Title: A0A0D9RFY6 Josephin domain-containing protein, Chlorocebus sabaeus

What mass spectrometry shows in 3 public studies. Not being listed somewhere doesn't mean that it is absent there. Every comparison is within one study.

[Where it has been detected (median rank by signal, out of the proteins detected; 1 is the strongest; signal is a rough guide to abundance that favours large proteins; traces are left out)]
- Vero E6 cells: #1700 of 4000 (1 study)
- Vero E6 cells (Chlorocebus sabaeus with Severe acute respiratory syndrome coronavirus 2): #2000 of 4300 (2 studies, 1500 to 2600)
- COS-7 cells: #3800 of 7900 (1 study)